# SGT1B, Protein SGT1 homolog B, Arabidopsis thaliana

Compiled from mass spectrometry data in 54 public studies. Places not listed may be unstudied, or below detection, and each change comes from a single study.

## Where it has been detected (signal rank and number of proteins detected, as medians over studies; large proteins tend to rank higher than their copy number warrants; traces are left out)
  mature pollen; rank 380 of 3700 (1 study)
  cell suspension culture; rank 900 of 4800 (1 study)
  cultured cells; rank 850 of 3500 (3 studies, 530 to 1100)
  leaf epidermis; rank 1100 of 3700 (1 study)
  seed; rank 1700 of 7800 (1 study)
  whole plant; rank 1400 of 4600 (4 studies, 1000 to 2900)
  leaf; rank 1200 of 2900 (8 studies, middle half 530 to 1500)
  rosette; rank 1500 of 3800 (3 studies, 910 to 2300)
  seedling; rank 1700 of 4200 (16 studies, middle half 1100 to 1900)
  leaf epidermis (Arabidopsis thaliana with Fusarium graminearum); rank 1700 of 3600 (1 study)
  dry seed; rank 1500 of 2800 (1 study)
  root; rank 2700 of 5700 (6 studies, 740 to 3800)
  shoot; rank 2500 of 4400 (5 studies, 1100 to 3700)

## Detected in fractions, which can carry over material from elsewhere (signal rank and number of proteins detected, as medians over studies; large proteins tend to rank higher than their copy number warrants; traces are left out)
  chloroplasts; rank 690 of 3700 (1 study)
  cell suspension culture, soluble fraction; rank 1300 of 6000 (1 study)

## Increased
  iron deficiency vs control — rosette leaves of hydroponically grown Arabidopsis thaliana Col-0 plants — quantified only in Fe deficiency (n=4)
  cold (5 °C, 7 days) at low light vs 20 °C at standard light, both with dexamethasone — leaves of hydroponically grown Arabidopsis thaliana plants carrying dexamethasone-inducible HvCKX2 (DEX:CKX) — 3.9-fold
  pNHP1 line vs wild type — leaves of 28-day-old Arabidopsis thaliana plants — 1.8-fold (n=3)
  pNHP2 line vs wild type — leaves of 28-day-old Arabidopsis thaliana plants — 1.8-fold (n=3)
  var1-1 mutant vs wild type, under cold stress at 12 °C — whole Arabidopsis thaliana plants — 1.5-fold (n=3)

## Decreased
  cold (5 °C, 7 days) in the dark vs 20 °C at standard light, both with dexamethasone — leaves of hydroponically grown Arabidopsis thaliana plants carrying dexamethasone-inducible Agrobacterium ipt (DEX:IPT) — 2.6-fold

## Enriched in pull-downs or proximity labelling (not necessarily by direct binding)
  MKK1-TurboID pull-down vs TurboID alone — streptavidin-enriched biotinylated proteins from aerial parts of estradiol-induced transgenic Arabidopsis thaliana plants — 12-fold (n=3)
  MKK2-TurboID pull-down vs TurboID alone — streptavidin-enriched biotinylated proteins from aerial parts of estradiol-induced transgenic Arabidopsis thaliana plants — 25-fold (n=3)
  BIN2-YFP-TurboID vs YFP-YFP-TurboID proximity labeling — transgenic Arabidopsis thaliana seedlings expressing TurboID fusions, grown 16 days on 14N or 15N medium — 2.5-fold (n=2)
  3HA-FBW2 pull-down vs Col-0 control — anti-HA immunoprecipitates from Arabidopsis thaliana seedlings — quantified only in FBW2 bait (n=4)
  3HA-FBW2 pull-down in ago1-27 mutant vs Col-0 control — anti-HA immunoprecipitates from Arabidopsis thaliana seedlings — quantified only in FBW2 in ago1-27 (n=4)
  TurboID-ROP6 pull-down vs TurboID-YFP alone, both IAA-treated — streptavidin pull-downs from 7-day-old Arabidopsis thaliana seedlings expressing TurboID-Venus-ROP6 vs streptavidin pull-downs from 7-day-old Arabidopsis thaliana seedlings expressing TurboID-YFP — 4.6-fold (n=3)